## Bos taurus General vesicular transport factor p115 (USO1) [P41541]

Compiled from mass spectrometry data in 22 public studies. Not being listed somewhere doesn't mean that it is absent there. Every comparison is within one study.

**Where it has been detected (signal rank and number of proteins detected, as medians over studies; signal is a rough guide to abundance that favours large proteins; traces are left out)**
- submandibular gland  rank 120 of 3100 (1 study)
- anterior pituitary  rank 300 of 3800 (1 study)
- arcuate nucleus  rank 330 of 4300 (1 study)
- granulosa cells  rank 330 of 4100 (1 study)
- testis  rank 380 of 4400 (1 study)
- kidney  rank 530 of 5200 (1 study)
- 4-6 cell embryo  rank 310 of 1600 (1 study)
- 8-12 cell embryo  rank 320 of 1600 (1 study)
- MDBK cells  rank 450 of 3100 (1 study)
- MDBK cells (Bos taurus with Caprine alphaherpesvirus 1)  rank 460 of 3100 (1 study)
- rumen epithelium  rank 500 of 3000 (1 study)
- embryo  rank 420 of 1700 (1 study)
- peripheral blood lymphocytes  rank 500 of 1900 (1 study)
- cumulus cells  rank 650 of 2100 (1 study)
- corpus luteum  rank 590 of 1700 (1 study)
- vitreous humor  rank 550 of 1200 (1 study)
- endometrial epithelial cells  rank 700 of 1700 (1 study)
- soft palate epithelial cells (Bos taurus with Foot-and-mouth disease virus)  rank 980 of 2400 (1 study)
- milk somatic cells  rank 790 of 1500 (1 study)
- blastocyst  rank 960 of 2200 (2 studies, 870 to 1100)
- myoblasts  rank 2300 of 4800 (1 study)

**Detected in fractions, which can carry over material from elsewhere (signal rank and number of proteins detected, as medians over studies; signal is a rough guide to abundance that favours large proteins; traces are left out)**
- fetal bovine serum, small extracellular vesicles  rank 99 of 800 (1 study)
- lens cortex, insoluble fraction  rank 200 of 1200 (1 study)
- oviduct, decellularized extracellular matrix  rank 660 of 2500 (1 study)

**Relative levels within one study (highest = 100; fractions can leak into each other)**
- oviduct decellularized extracellular matrix 100, endometrium decellularized extracellular matrix 84, ovarian medulla decellularized extracellular matrix 53, ovarian cortex decellularized extracellular matrix 44

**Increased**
- corpus luteum of German Fleckvieh dairy cows | pregnancy month >7 vs month 1-2 | 1.8-fold (n=8)
- small extracellular vesicles isolated by ultracentrifugation from foetal bovine serum | heat inactivation after EV depletion vs heat inactivation before EV depletion | 2-fold (n=3)